== MRAS (Ras-related protein M-Ras), Homo sapiens [O14807] ==

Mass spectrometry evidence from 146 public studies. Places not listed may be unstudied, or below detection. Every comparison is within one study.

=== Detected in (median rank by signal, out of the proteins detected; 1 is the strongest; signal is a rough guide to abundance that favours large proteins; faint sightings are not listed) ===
• temporal cortex  no. 840 of 4800 (2 studies, 680 to 990)
• brainstem  no. 800 of 4000 (1 study)
• left ventricle myocardium  no. 650 of 2700 (1 study)
• cerebellum  no. 900 of 3700 (5 studies, 760 to 2200)
• subcutaneous adipose tissue  no. 1100 of 4800 (2 studies, 920 to 1300)
• white matter  no. 1200 of 5200 (2 studies, 1100 to 1300)
• cerebellar cortex  no. 640 of 1500 (1 study)
• occipital cortex  no. 1000 of 3800 (1 study)
• olfactory bulb  no. 980 of 3300 (1 study)
• substantia nigra  no. 1300 of 5000 (2 studies, 570 to 2000)
• temporal lobe  no. 1100 of 3800 (1 study)
• prefrontal cortex  no. 1700 of 8500 (1 study)
• frontal cortex  no. 1200 of 3900 (4 studies, 990 to 1400)
• microglia  no. 1600 of 7200 (1 study)
• thoracic aorta  no. 1600 of 6800 (1 study)
• cerebral cortex  no. 1600 of 5500 (4 studies, 1100 to 2300)
• middle temporal gyrus  no. 1200 of 3200 (1 study)
• parietal cortex  no. 1300 of 3700 (1 study)
• brain  no. 1600 of 4900 (4 studies, 1200 to 3100)
• sensorimotor cortex  no. 1300 of 3200 (1 study)
• cerebral organoids  no. 2200 of 7500 (3 studies, 1500 to 4800)
• carotid atherosclerotic plaque  no. 1700 of 4400 (1 study)
• lymph node perfusate  no. 1000 of 1500 (1 study)
• cortical organoids  no. 2100 of 6100 (1 study)
• medulla oblongata  no. 1500 of 2900 (1 study)
• myocardium  no. 2100 of 6000 (1 study)
• adipocytes  no. 1700 of 3700 (2 studies, 1400 to 2000)
• visceral adipose tissue  no. 1400 of 2500 (1 study)
• premotor cortex  no. 1800 of 3700 (1 study)
• right atrial appendage  no. 1900 of 3900 (1 study)
• breast  no. 2600 of 7300 (1 study)
• iPSC-derived midbrain dopaminergic neurons  no. 2500 of 6800 (2 studies, 2300 to 2800)
• iPSC-derived dopaminergic neurons  no. 2900 of 8800 (1 study)
• meninges  no. 1600 of 2400 (1 study)
• soleus muscle  no. 2400 of 5800 (1 study)
• iPSC-derived cortical neurons  no. 2400 of 5500 (2 studies, 2100 to 2600)
• dentate gyrus  no. 2200 of 4900 (1 study)
• synovial membrane  no. 2700 of 7000 (1 study)
• articular chondrocytes  no. 2900 of 7200 (1 study)
• left ventricle  no. 2600 of 5600 (4 studies, 2300 to 3400)
• hippocampus  no. 2300 of 4200 (3 studies, 1800 to 2900)
• glioblastoma  no. 3200 of 8300 (2 studies, 2800 to 3600)
• skeletal muscle  no. 2400 of 4400 (2 studies, 1900 to 2900)
• motor cortex  no. 2000 of 3000 (1 study)
• Purkinje cells  no. 2200 of 3400 (1 study)
• heart  no. 2400 of 4200 (1 study)
• hippocampal graft (Homo sapiens with Mus musculus)  no. 3300 of 7600 (1 study)
• left atrium  no. 2700 of 5300 (1 study)
• heart left ventricle  no. 3100 of 6800 (2 studies, 2700 to 3600)
• bile duct  no. 2600 of 4600 (1 study)
• high-grade glioma  no. 2600 of 4600 (1 study)
• adrenal gland  no. 2800 of 4900 (2 studies, 1500 to 4000)
• coronary artery smooth muscle cells  no. 2500 of 4000 (1 study)
• dermal fibroblasts  no. 3100 of 5900 (5 studies, 1200 to 4800)
• mesangial cells  no. 3400 of 6800 (1 study)
• monocyte-derived macrophages  no. 2900 of 5000 (6 studies, 1600 to 4600)
• right atrium  no. 3000 of 5200 (2 studies, 2500 to 3500)
• interventricular septum  no. 3100 of 5400 (1 study)
• entorhinal cortex  no. 3000 of 4800 (1 study)
• THP-1 macrophages  no. 3700 of 7100 (1 study)
• THP-1 macrophages (Homo sapiens with Vaccinia virus)  no. 3700 of 7200 (1 study)
• cardiac organoids  no. 3300 of 5200 (2 studies, 2700 to 4000)
• AML cells  no. 3800 of 6600 (1 study)
• iPSC-derived neurons  no. 3800 of 6600 (3 studies, 1600 to 4600)
• gingival fibroblasts (Homo sapiens with Human alphaherpesvirus 1)  no. 3400 of 5200 (1 study)
• induced neurons  no. 4200 of 8000 (2 studies, 4100 to 4400)
• liver  no. 3800 of 6300 (2 studies, 2400 to 5300)
• IMR-90 cells  no. 4200 of 7500 (1 study)
• iPSC-derived neuronal cells  no. 4300 of 7600 (1 study)
• fibroblasts  no. 4200 of 7200 (2 studies, 3500 to 4900)
• NB1 cells  no. 4200 of 6700 (1 study)
• cultured adipocytes  no. 4000 of 6000 (1 study)
• osteoblasts  no. 4400 of 7100 (1 study)
• kidney  no. 4300 of 6400 (1 study)
• MEL202 R625G-DEG cells  no. 4800 of 7900 (1 study)
• hepatic stellate cells  no. 4400 of 6400 (1 study)
• iPSC-derived macrophages  no. 5300 of 9100 (1 study)
• SaOS-2 cells  no. 4700 of 7000 (1 study)
• bone marrow mesenchymal stem cells  no. 4900 of 7100 (1 study)
• cancer cell lines  no. 5000 of 7300 (1 study)
• HepG2 cells  no. 5300 of 8200 (1 study)
• valve interstitial cells  no. 5200 of 7600 (1 study)
• medulloblastoma  no. 5400 of 8200 (1 study)
• medulloblastoma tumor  no. 5500 of 8300 (1 study)
• iPSC-derived neural cells  no. 5600 of 8300 (1 study)
• kidney tubular epithelial cells  no. 6000 of 9200 (1 study)

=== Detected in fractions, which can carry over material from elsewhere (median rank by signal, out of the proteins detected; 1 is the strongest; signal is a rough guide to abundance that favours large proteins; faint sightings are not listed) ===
• brain, extracellular vesicles  no. 430 of 2400 (2 studies, 370 to 480)
• white matter, extracellular vesicles  no. 540 of 3500 (1 study)
• brain white matter, myelin  no. 740 of 4600 (1 study)
• spinal cord, synaptoneurosomes  no. 940 of 5500 (1 study)
• cerebral cortex, synaptoneurosomes  no. 1200 of 5400 (1 study)
• angular gyrus, sarkosyl-insoluble fraction  no. 2000 of 7500 (1 study)

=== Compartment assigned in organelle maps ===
• plasma membrane  SGBS adipocytes, SGBS preadipocytes, iNeurons

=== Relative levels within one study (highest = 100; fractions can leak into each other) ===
• HCC1569 cells 100, HCC1187 cells 62, HCC1954 cells 32, BT-549 cells 29, down to SK-BR-3 cells 14
• HCC2157 cells 100, MDA-MB-468 cells 56, HCC1599 cells 39, HCC1937 cells 37, down to MDA-MB-453 cells 29
• adipocytes 100, white adipose tissue 74, stromal vascular fraction 14

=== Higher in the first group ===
• human bone marrow-derived mesenchymal stromal cells expanded in culture; adipogenic differentiation (14 days) vs undifferentiated: 2.6x (n=5)
• cultured human brain endothelial cells; interferon gamma vs untreated: quantified only in Brain IFNγ (n=3)
• human cerebral organoids derived from stem cells; day 43 vs day 0 of differentiation: 1.6x (n=4)
• human cerebral organoids derived from stem cells; day 70 vs day 0 of differentiation: 2.5x (n=4)
• human cerebral organoids derived from stem cells; day 120 vs day 0 of differentiation: 2x (n=4)
• 10-week cortical organoids differentiated from human induced pluripotent stem cells vs human induced pluripotent stem cells (UCLiOO017-A-1 line); cortical organoids (IDMA medium) vs undifferentiated iPSCs: quantified only in IDMA organoid (n=3)
• 10-week cortical organoids differentiated from human induced pluripotent stem cells vs human induced pluripotent stem cells (UCLiOO017-A-1 line); cortical organoids (BrainPhys medium) vs undifferentiated iPSCs: quantified only in BrainPhys organoid (n=3)
• human neural stem cells differentiated in culture for 14 days vs human neural stem cells in culture; 14 days of differentiation (PBS) vs undifferentiated: 4.3x (n=3)
• adipocytes differentiated in culture from stromal vascular fraction cells of human subcutaneous adipose tissue; rosiglitazone vs solvent control: 2.4x (n=7)
• human HEK293T cells; MLN4924 (2 µM, 24 h) vs DMSO: 2.5x (n=3)
• human HMC3 microglial cells; narciclasine (24 h) vs DMSO: 1.6x (n=3)
• NP-40-insoluble fraction of human IMR90 lung fibroblasts; replicative senescent vs proliferative, both ATP-supplemented: 1.8x (n=4)
• decellularized extracellular matrix deposited by iPSC-derived cardiac fibroblasts; pro-fibrotic conditions (no bFGF, higher seeding density) vs control (bFGF): 3.1x (n=3)
• human iPSC-derived cardiomyocytes; day 60 vs day 5 of maturation, wild type: quantified only in WT day 60 flat (n=3)
• human iPSC-derived cardiomyocytes; day 60 vs day 5 of maturation, cTnC D65A mutant: quantified only in D65A day 60 flat (n=3)
• human KOLF2.1J iPSCs differentiated into neurons in culture; day 7 of neuronal differentiation vs undifferentiated iPSCs: 18x (n=5)
• human KOLF2.1J iPSCs differentiated into neurons in culture; day 10 of neuronal differentiation vs undifferentiated iPSCs: 26x (n=5)
• human KOLF2.1J iPSCs differentiated into neurons in culture; day 14 of neuronal differentiation vs undifferentiated iPSCs: 37x (n=5)
• human KOLF2.1J iPSCs differentiated into neurons in culture; day 21 of neuronal differentiation vs undifferentiated iPSCs: 40x (n=5)
• human KOLF2.1J iPSCs differentiated into neurons in culture; day 28 of neuronal differentiation vs undifferentiated iPSCs: 48x (n=5)
• immortalized human KM155C25 skeletal muscle satellite cells; differentiation day 2 (48 h) vs proliferating myoblasts (day -1): 2.2x (n=3)
• immortalized human KM155C25 skeletal muscle satellite cells; differentiation day 3 (72 h) vs proliferating myoblasts (day -1): 2.6x (n=3)
• immortalized human KM155C25 skeletal muscle satellite cells; differentiation day 4 (96 h) vs proliferating myoblasts (day -1): 2.5x (n=3)
• monocyte-derived myeloid cells from healthy human blood donors; CAF-induced MDSC vs immature dendritic cells: 3.9x (n=3)
• human NB1 neuroblastoma cells; ALKAL2 (24 h) vs untreated: 1.4x (n=2)
• human NCI-H1944 lung adenocarcinoma cells; IFN-γ (24 h) vs no IFN-γ, both with negative control siRNA: 1.5x (n=3)
• human ReNcell neural stem cells differentiated into neurons; day 18 vs day 0 of neuronal induction, 2D culture: 3.3x (n=2)
• human ReNcell neural stem cells differentiated into neurons; day 18 vs day 0 of neuronal induction, 3D culture: 1.8x (n=2)
• intact dorsal forebrain-enriched telencephalic organoids grown from human H9 embryonic stem cells; day 90 vs day 60: 1.4x (n=3)
• human WI-38 fibroblast cells; aging vs control: 2x

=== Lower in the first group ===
• human acute myeloid leukaemia cells; TGS1 knockdown vs control shRNA: 1.7x (n=3)
• surgically resected breast tissue from patients with triple-negative breast cancer; triple-negative breast tumor vs matched adjacent non-tumor tissue: 4.8x (n=9)
• brain microvessels isolated from post-mortem human cortex; development group (neonates and infants) vs children and adults: 3.6x (n=10)
• cultured human cells (FamC set); Torin plus ATR inhibitor vs Torin alone: 1.3x (n=4)
• human Hep3B hepatoma cells with endogenous PNPLA3 (HiBiT-tagged); PNPLA3-I148M vs wild-type PNPLA3, both treated with oleic acid for 16 h: 1.4x (n=8)
• human HFF-1 foreskin fibroblasts; HCMV infection (72 h) vs mock, in ZAP knockout cells: 1.8x (n=4)
• human induced pluripotent stem cells 201B7 vs human dermal fibroblasts HDF1388 in culture; iPSC 201B7 vs parental dermal fibroblasts: quantified only in Fibroblasts (n=3)
• small extracellular vesicles from the supernatant of human iPSC-derived astrocytes; JC polyomavirus infection (day 21) vs mock infection: 1.9x (n=4)
• extracellular vesicles secreted by human MOLM-14 acute myeloid leukemia cells; 100 nM crenolanib vs DMSO control: 1.8x (n=3)
• human NB1 neuroblastoma cells; ALKAL2 with lorlatinib vs ALKAL2 alone, 24 h: 1.9x (n=2)
• human induced pluripotent stem cell-derived retinal pigment epithelium monolayers; 48 h after enzymatic dissociation vs undissociated monolayer: 1.4x (n=3)
• tissue-engineered human veins; reconditioning with whole blood vs decellularized: 1.4x (n=15)

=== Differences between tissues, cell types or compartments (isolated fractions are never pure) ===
• Homo sapiens; primary adipocytes vs stromal vascular fraction: 6.2x higher (n=7)
• washed milk fat globules from human breast milk; milk fat globule membrane fraction vs intact milk fat globules: 5.9x lower (n=12)
• cortical brain tissue of healthy adult humans; isolated cerebral vessels vs bulk cortical tissue: 2.3x lower (n=4)
• human neural stem cells; nucleus vs cytosol: 2.5x lower (n=4)
• Homo sapiens; whole adipose tissue vs stromal vascular fraction: 4.7x higher (n=7)